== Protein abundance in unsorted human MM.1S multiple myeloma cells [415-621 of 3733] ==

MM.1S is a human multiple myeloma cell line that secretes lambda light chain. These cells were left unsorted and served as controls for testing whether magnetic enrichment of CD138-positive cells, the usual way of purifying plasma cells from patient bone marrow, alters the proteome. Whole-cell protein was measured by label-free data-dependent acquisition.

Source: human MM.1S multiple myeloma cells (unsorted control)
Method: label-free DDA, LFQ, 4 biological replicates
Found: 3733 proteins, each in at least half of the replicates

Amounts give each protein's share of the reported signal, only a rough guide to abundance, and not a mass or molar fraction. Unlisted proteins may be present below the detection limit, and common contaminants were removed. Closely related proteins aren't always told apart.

Alanine--tRNA ligase, cytoplasmic (AARS1) [P49588]: 470 ppm; Far upstream element-binding protein 2 (KHSRP) [Q92945]: 470 ppm; Eukaryotic initiation factor 4A-III (EIF4A3) [P38919]: 470 ppm; Protein transport protein Sec23B (SEC23B) [Q15437]: 470 ppm; Transcription intermediary factor 1-beta (TRIM28) [Q13263]: 460 ppm; Coronin-1C (CORO1C) [Q9ULV4]: 460 ppm; Large ribosomal subunit protein eL43 (RPL37A) [P61513]: 460 ppm; Myotrophin (MTPN) [P58546]: 460 ppm; Heterogeneous nuclear ribonucleoprotein D-like (HNRNPDL) [O14979]: 460 ppm; Obg-like ATPase 1 (OLA1) [Q9NTK5]: 450 ppm; Proteasome adapter and scaffold protein ECM29 (ECPAS) [Q5VYK3]: 450 ppm; Transcription factor BTF3 (BTF3) [P20290]: 450 ppm; Proteasome subunit beta type-7 (PSMB7) [Q99436]: 450 ppm; Serine/arginine-rich splicing factor 1 (SRSF1) [Q07955]: 450 ppm; Plectin (PLEC) [Q15149]: 450 ppm; F-actin-capping protein subunit beta (CAPZB) [P47756]: 450 ppm; RuvB-like 1 (RUVBL1) [Q9Y265]: 450 ppm; Lysosome-associated membrane glycoprotein 1 (LAMP1) [P11279]: 450 ppm; DNA replication licensing factor MCM4 (MCM4) [P33991]: 440 ppm; Serine/threonine-protein phosphatase 2A 65 kDa regulatory subunit A alpha isoform (PPP2R1A) [P30153]: 440 ppm; Annexin A11 (ANXA11) [P50995]: 440 ppm.
Phosphoserine aminotransferase (PSAT1) [Q9Y617]: 440 ppm; Exportin-1 (XPO1) [O14980]: 440 ppm; Eukaryotic translation initiation factor 6 (EIF6) [P56537]: 440 ppm; Coatomer subunit gamma-1 (COPG1) [Q9Y678]: 440 ppm; Ras-related protein Rab-6A (RAB6A) [P20340]: 440 ppm; Heat shock 70 kDa protein 4 (HSPA4) [P34932]: 440 ppm; Eukaryotic translation initiation factor 3 subunit I (EIF3I) [Q13347]: 440 ppm; Proteasome subunit beta type-1 (PSMB1) [P20618]: 440 ppm; BolA-like protein 2 (BOLA2) [Q9H3K6]: 440 ppm; ATP-dependent RNA helicase A (DHX9) [Q08211]: 440 ppm; Signal peptidase complex subunit 3 (SPCS3) [P61009]: 440 ppm; LIM and SH3 domain protein 1 (LASP1) [Q14847]: 440 ppm; Mitochondrial dicarboxylate carrier (B4DLN1): 430 ppm; BPTF-associated chromatin complex component 1 (BACC1) [Q8IXM2]: 430 ppm; Acylglycerol kinase, mitochondrial (AGK) [Q53H12]: 430 ppm; Microtubule-associated protein 4 (MAP4) [P27816]: 430 ppm; Peptidyl-prolyl cis-trans isomerase F, mitochondrial (PPIF) [P30405]: 430 ppm; Acyl-protein thioesterase 1 (LYPLA1) [O75608]: 430 ppm; Translocon-associated protein subunit delta (SSR4) [P51571]: 430 ppm; Proteasome subunit alpha type-7 (PSMA7) [O14818]: 430 ppm; Phosphoglucomutase-1 (PGM1) [P36871]: 430 ppm.
Arginine--tRNA ligase, cytoplasmic (RARS1) [P54136]: 420 ppm; Scaffold attachment factor B1 (SAFB) [Q15424]: 420 ppm; Asparagine synthetase [glutamine-hydrolyzing] (ASNS) [P08243]: 420 ppm; Dolichyl-diphosphooligosaccharide--protein glycosyltransferase subunit 1 (RPN1) [P04843]: 420 ppm; Dolichyl-diphosphooligosaccharide--protein glycosyltransferase subunit 2 (RPN2) [P04844]: 420 ppm; Heterogeneous nuclear ribonucleoprotein H3 (HNRNPH3) [P31942]: 420 ppm; Ribosome-binding protein 1 (RRBP1) [Q9P2E9]: 410 ppm; Cell division control protein 42 homolog (CDC42) [P60953]: 410 ppm; Succinate dehydrogenase [ubiquinone] flavoprotein subunit, mitochondrial (SDHA) [P31040]: 410 ppm; Peptidyl-prolyl cis-trans isomerase FKBP4 (FKBP4) [Q02790]: 410 ppm; RNA-binding protein EWS (EWSR1) [Q01844]: 410 ppm; Large ribosomal subunit protein eL34 (RPL34) [P49207]: 410 ppm; Neutral amino acid transporter A (SLC1A4) [P43007]: 410 ppm; Eukaryotic translation initiation factor 2 subunit 3 (EIF2S3/EIF2S3B) [P41091]: 410 ppm; Ezrin (EZR) [P15311]: 400 ppm; Large ribosomal subunit protein uL24 (RPL26/RPL26L1) [P61254]: 400 ppm; RNA-binding protein 8A (RBM8A) [Q9Y5S9]: 400 ppm; Ubiquitin-conjugating enzyme E2 variant 1 (UBE2V1) [Q13404]: 400 ppm; Calpain small subunit 1 (CAPNS1) [P04632]: 400 ppm; Eukaryotic peptide chain release factor GTP-binding subunit ERF3A (GSPT1) [P15170]: 400 ppm; ELAV-like protein 1 (ELAVL1) [Q15717]: 400 ppm.
Eukaryotic translation initiation factor 1 (EIF1/EIF1B) [P41567]: 400 ppm; Eukaryotic translation initiation factor 2 subunit 1 (EIF2S1) [P05198]: 400 ppm; CCHC-type zinc finger nucleic acid binding protein (CNBP) [P62633]: 400 ppm; Calcium-regulated heat-stable protein 1 (CARHSP1) [Q9Y2V2]: 400 ppm; Septin-7 (SEPTIN7) [Q16181]: 400 ppm; Small COPII coat GTPase SAR1A (SAR1A) [Q9NR31]: 400 ppm; ATP-dependent 6-phosphofructokinase, muscle type (PFKM) [P08237]: 400 ppm; F-actin-capping protein subunit alpha-1 (CAPZA1) [P52907]: 400 ppm; Probable ATP-dependent RNA helicase DDX6 (DDX6) [P26196]: 400 ppm; Cytosol aminopeptidase (LAP3) [P28838]: 400 ppm; Signal recognition particle 9 kDa protein (SRP9) [P49458]: 400 ppm; Signal peptidase complex subunit 2 (SPCS2) [Q15005]: 390 ppm; 5-hydroxymethyl-dUMP N-hydrolase (DNPH1) [O43598]: 390 ppm; CD48 antigen (CD48) [P09326]: 390 ppm; Glutaredoxin-1 (GLRX) [P35754]: 390 ppm; S-adenosylmethionine synthase isoform type-2 (MAT2A) [P31153]: 390 ppm; Vacuolar protein sorting-associated protein 52 homolog (VPS52) [Q8N1B4]: 390 ppm; Cystatin-B (CSTB) [P04080]: 390 ppm; Protein CutA (CUTA) [O60888]: 390 ppm; Interleukin enhancer-binding factor 3 (ILF3) [Q12906]: 390 ppm; Tubulin-specific chaperone A (TBCA) [O75347]: 390 ppm.
Dihydrolipoyl dehydrogenase, mitochondrial (DLD) [P09622]: 390 ppm; Small ribosomal subunit protein uS4 (RPS9) [P46781]: 380 ppm; Cytochrome b-c1 complex subunit 2, mitochondrial (UQCRC2) [P22695]: 380 ppm; Oxysterol-binding protein-related protein 1 (OSBPL1A) [Q9BXW6]: 380 ppm; Xaa-Arg dipeptidase (PM20D2) [Q8IYS1]: 380 ppm; Protein FAM50A (FAM50A) [Q14320]: 380 ppm; N-acetylneuraminate-9-phosphate synthase (NANS) [Q9NR45]: 380 ppm; COP9 signalosome complex subunit 7b (COPS7B) [Q9H9Q2]: 380 ppm; Translation initiation factor eIF2B subunit epsilon (EIF2B5) [Q13144]: 380 ppm; Large ribosomal subunit protein eL38 (RPL38) [P63173]: 380 ppm; DAZ-associated protein 1 (DAZAP1) [Q96EP5]: 380 ppm; RNA-binding protein 3 (RBM3) [P98179]: 380 ppm; Coatomer subunit delta (ARCN1) [P48444]: 370 ppm; ATP-dependent 6-phosphofructokinase, liver type (PFKL) [P17858]: 370 ppm; Nuclear migration protein nudC (NUDC) [Q9Y266]: 370 ppm; Ribose-phosphate pyrophosphokinase 1 (PRPS1) [P60891]: 370 ppm; Hsc70-interacting protein (ST13/ST13P5/ST13P4) [P50502]: 370 ppm; Non-histone chromosomal protein HMG-14 (HMGN1) [P05114]: 370 ppm; Ubiquitin-conjugating enzyme E2 D3 (UBE2D3) [P61077]: 370 ppm; Endoplasmic reticulum resident protein 44 (ERP44) [Q9BS26]: 370 ppm; 26S proteasome non-ATPase regulatory subunit 7 (PSMD7) [P51665]: 370 ppm.
Phenylalanine--tRNA ligase alpha subunit (FARSA) [Q9Y285]: 370 ppm; PDZ and LIM domain protein 1 (PDLIM1) [O00151]: 370 ppm; Acyl carrier protein, mitochondrial (NDUFAB1) [O14561]: 360 ppm; Lamina-associated polypeptide 2, isoform alpha (TMPO) [P42166]: 360 ppm; T-complex protein 1 subunit eta (CCT7) [Q99832]: 360 ppm; Clathrin light chain A (CLTA) [P09496]: 360 ppm; Coatomer subunit epsilon (COPE) [O14579]: 360 ppm; Apoptotic chromatin condensation inducer in the nucleus (ACIN1) [Q9UKV3]: 360 ppm; Copper transport protein ATOX1 (ATOX1) [O00244]: 360 ppm; Cell division cycle 5-like protein (CDC5L) [Q99459]: 360 ppm; Puromycin-sensitive aminopeptidase (NPEPPS) [P55786]: 360 ppm; 26S proteasome regulatory subunit 4 (PSMC1) [P62191]: 360 ppm; Lysosome membrane protein 2 (SCARB2) [Q14108]: 360 ppm; Caspase-3 (CASP3) [P42574]: 360 ppm; Mitochondrial import inner membrane translocase subunit Tim8 B (TIMM8B) [Q9Y5J9]: 350 ppm; Coronin (CORO7-PAM16) [A0A0A6YYL4]: 350 ppm; Lymphocyte-specific protein 1 (LSP1) [P33241]: 350 ppm; 26S proteasome non-ATPase regulatory subunit 11 (PSMD11) [O00231]: 350 ppm; 26S proteasome non-ATPase regulatory subunit 12 (PSMD12) [O00232]: 350 ppm; High mobility group protein HMG-I/HMG-Y (HMGA1) [P17096]: 350 ppm; Tripeptidyl-peptidase 2 (TPP2) [P29144]: 350 ppm.
Immunoglobulin J chain (JCHAIN) [P01591]: 350 ppm; UV excision repair protein RAD23 homolog B (RAD23B) [P54727]: 350 ppm; Small nuclear ribonucleoprotein Sm D1 (SNRPD1) [P62314]: 350 ppm; Putative RNA-binding protein Luc7-like 2 (LUC7L2) [Q9Y383]: 350 ppm; Amino acid transporter heavy chain SLC3A2 (SLC3A2) [P08195]: 350 ppm; 26S proteasome regulatory subunit 6A (PSMC3) [P17980]: 340 ppm; Proteasome subunit alpha type-6 (PSMA6) [P60900]: 340 ppm; Glutaredoxin-3 (GLRX3) [O76003]: 340 ppm; Stomatin-like protein 2, mitochondrial (STOML2) [Q9UJZ1]: 340 ppm; Semaphorin-4A (SEMA4A) [Q9H3S1]: 340 ppm; Proteasome subunit beta type-6 (PSMB6) [P28072]: 340 ppm; Cation-dependent mannose-6-phosphate receptor (M6PR) [P20645]: 340 ppm; Glutathione S-transferase omega-1 (GSTO1) [P78417]: 340 ppm; Coatomer subunit zeta-1 (COPZ1) [P61923]: 340 ppm; Protein canopy homolog 2 (CNPY2) [Q9Y2B0]: 340 ppm; Cytochrome c oxidase subunit 2 (MT-CO2) [P00403]: 340 ppm; Coatomer subunit alpha (COPA) [P53621]: 340 ppm; UTP--glucose-1-phosphate uridylyltransferase (UGP2) [Q16851]: 340 ppm; Eukaryotic translation initiation factor 4 gamma 1 (EIF4G1) [Q04637]: 340 ppm; Coatomer subunit beta (COPB1) [P53618]: 340 ppm; Leucine-rich PPR motif-containing protein, mitochondrial (LRPPRC) [P42704]: 330 ppm.
ATP synthase peripheral stalk subunit d, mitochondrial (ATP5PD) [O75947]: 330 ppm; Importin-7 (IPO7) [O95373]: 330 ppm; Cytochrome c oxidase subunit 6B1 (COX6B1) [P14854]: 330 ppm; Septin-6 (SEPTIN6) [Q14141]: 330 ppm; Protein RCC2 (RCC2) [Q9P258]: 330 ppm; Actin-related protein 8 (ACTR8) [Q9H981]: 330 ppm; Eukaryotic translation initiation factor 4E (EIF4E) [P06730]: 330 ppm; ATP-dependent RNA helicase DDX39A (DDX39A) [O00148]: 330 ppm; E3 ubiquitin-protein ligase HUWE1 (HUWE1) [Q7Z6Z7]: 330 ppm; Replication protein A 14 kDa subunit (RPA3) [P35244]: 330 ppm; PRA1 family protein 3 (ARL6IP5) [O75915]: 320 ppm; Eukaryotic translation initiation factor 3 subunit D (EIF3D) [O15371]: 320 ppm; BRCA2 and CDKN1A-interacting protein (BCCIP) [Q9P287]: 320 ppm; Reticulocalbin-1 (RCN1) [Q15293]: 320 ppm; DnaJ homolog subfamily B member 11 (DNAJB11) [Q9UBS4]: 320 ppm; Lon protease homolog, mitochondrial (LONP1) [P36776]: 320 ppm; Integrator complex subunit 5 (INTS5) [Q6P9B9]: 320 ppm; CD9 antigen (CD9) [P21926]: 320 ppm; Synaptogyrin-2 (SYNGR2) [O43760]: 320 ppm; Eukaryotic translation initiation factor 3 subunit M (EIF3M) [Q7L2H7]: 320 ppm; GMP synthase [glutamine-hydrolyzing] (GMPS) [P49915]: 320 ppm.
Ras GTPase-activating-like protein IQGAP1 (IQGAP1) [P46940]: 320 ppm; Cysteine and glycine-rich protein 1 (CSRP1) [P21291]: 320 ppm; Large ribosomal subunit protein eL14 (RPL14) [P50914]: 320 ppm; Ubiquitin carboxyl-terminal hydrolase 14 (USP14) [P54578]: 320 ppm; Dolichol-phosphate mannosyltransferase subunit 1 (DPM1) [O60762]: 320 ppm; Microtubule-associated protein RP/EB family member 1 (MAPRE1) [Q15691]: 320 ppm; T-complex protein 1 subunit alpha (TCP1) [P17987]: 320 ppm; Dipeptidyl peptidase 3 (DPP3) [Q9NY33]: 320 ppm; H/ACA ribonucleoprotein complex subunit DKC1 (DKC1) [O60832]: 320 ppm; TAR DNA-binding protein 43 (TARDBP) [Q13148]: 320 ppm; Neutral amino acid transporter B(0) (SLC1A5) [Q15758]: 310 ppm; ATP synthase peripheral stalk subunit F6, mitochondrial (ATP5PF) [P18859]: 310 ppm; Ribonuclease inhibitor (RNH1) [P13489]: 310 ppm; B-cell receptor-associated protein 31 (BCAP31) [P51572]: 310 ppm; Protein phosphatase 1G (PPM1G) [O15355]: 310 ppm; ATP synthase subunit epsilon-like protein, mitochondrial (ATP5F1EP2/ATP5F1E) [Q5VTU8]: 310 ppm; Aminoacyl tRNA synthase complex-interacting multifunctional protein 1 (AIMP1) [Q12904]: 310 ppm; Probable ATP-dependent RNA helicase DDX46 (DDX46) [A0A0C4DG89]: 310 ppm; CYFIP-related Rac1 interactor B (CYRIB) [Q9NUQ9]: 310 ppm; Cullin-associated NEDD8-dissociated protein 1 (CAND1) [Q86VP6]: 310 ppm; Nucleolar protein 56 (NOP56) [O00567]: 300 ppm.
Cytochrome b-c1 complex subunit 6, mitochondrial (UQCRH) [P07919]: 300 ppm; Calmodulin regulator protein PCP4 (PCP4) [P48539]: 300 ppm; Rotatin (RTTN) [Q86VV8]: 300 ppm; Cathepsin D (CTSD) [P07339]: 300 ppm; Trifunctional enzyme subunit beta, mitochondrial (HADHB) [P55084]: 300 ppm; Pre-mRNA-processing-splicing factor 8 (PRPF8) [Q6P2Q9]: 300 ppm; Cold-inducible RNA-binding protein (CIRBP) [Q14011]: 300 ppm; Ras GTPase-activating protein-binding protein 1 (G3BP1) [Q13283]: 300 ppm; Tubulin alpha-1A chain (TUBA1A/TUBA3D/TUBA3C) [Q71U36]: 300 ppm; Signal peptidase complex catalytic subunit SEC11C (SEC11C) [Q9BY50]: 300 ppm; UDP-glucose:glycoprotein glucosyltransferase 1 (UGGT1) [Q9NYU2]: 300 ppm; Isoleucine--tRNA ligase, cytoplasmic (IARS1) [P41252]: 300 ppm; U1 small nuclear ribonucleoprotein 70 kDa (SNRNP70) [P08621]: 300 ppm; 26S proteasome regulatory subunit 6B (PSMC4) [P43686]: 300 ppm; Actin nucleation-promoting factor WAS (WAS) [P42768]: 300 ppm; Histone H1.10 (H1-10) [Q92522]: 300 ppm; Protein SEC13 homolog (SEC13) [P55735]: 300 ppm; Proteasome subunit beta type-2 (PSMB2) [P49721]: 300 ppm.